Title: npp-21 (Nuclear Pore complex Protein) in Caenorhabditis elegans [Q5WRT8]

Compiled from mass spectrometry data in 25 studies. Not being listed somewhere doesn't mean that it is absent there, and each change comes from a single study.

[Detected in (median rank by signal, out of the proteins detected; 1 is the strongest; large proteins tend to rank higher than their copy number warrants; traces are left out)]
- young adult: #400 of 5200 (2 studies, 83 to 710)
- gonad: #470 of 2500 (1 study)
- whole animal: #650 of 4700 (4 studies, 300 to 1600)
- whole organism: #760 of 3800 (7 studies, 220 to 1400)
- embryo: #550 of 1900 (1 study)
- larva: #910 of 3300 (1 study)
- dauer larva: #920 of 3100 (1 study)
- whole body: #1200 of 4900 (6 studies, 400 to 1700)
- adult worm: #1200 of 2100 (1 study)

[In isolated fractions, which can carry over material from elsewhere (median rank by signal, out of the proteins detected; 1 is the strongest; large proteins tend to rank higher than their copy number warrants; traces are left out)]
- whole-animal lysate, soluble fraction: #450 of 4000 (1 study)

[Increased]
- single whole adult Caenorhabditis elegans worms; adult day 10 vs adult day 1: 1.5× (n=10)
- insoluble fraction of lysate from non-synchronized hsp-17 deletion Caenorhabditis elegans heated at 37 °C; added Hsp16.2 vs no added chaperone: 29× (n=4)
- insoluble fraction of lysate from non-synchronized hsp-17 deletion Caenorhabditis elegans heated at 37 °C; added Sip1 vs no added chaperone: 18× (n=4)
- whole adult C. elegans worms; day 5 vs day 1 of adulthood, wild type: 2.3× (n=4)
- whole adult C. elegans worms; day 15 vs day 1 of adulthood, wild type: 1.6× (n=4)
- whole adult Caenorhabditis elegans worms fed E. coli HT115; adult day 12 vs adult day 2, both control RNAi: 3.1× (n=5)
- whole 4-day-old adult Caenorhabditis elegans EG1285 unc-47p::GFP GABAergic reporter worms; 200 µg/mL silica nanoparticles vs water mock control: 1.6× (n=6)

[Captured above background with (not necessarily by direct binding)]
- GFP-Trap pull-downs from Caenorhabditis elegans; GCN-1 pull-down vs N2 control: 4.3× (n=3)
- antiserum co-immunoprecipitations from lysate of mixed-stage Caenorhabditis elegans worms; Sip1 pull-down vs pre-immune serum control, at 37 °C: 10× (n=3)
- antiserum co-immunoprecipitations from lysate of mixed-stage Caenorhabditis elegans worms; Hsp16.2 pull-down vs pre-immune serum control, at 37 °C: 10× (n=3)
- streptavidin pull-downs of biotinylated proteins from whole L4/young adult Caenorhabditis elegans MP3 strain; SUTU-7::TurboID pull-down vs SEC-61.B TurboID control: quantified only in SUTU-7 bait (n=3)

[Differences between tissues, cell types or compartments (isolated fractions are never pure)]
- Caenorhabditis elegans; gonad vs intestine, tissue pooled from five worms: 26× higher (n=4)
- Caenorhabditis elegans; gonad vs intestine: 160× higher (n=3)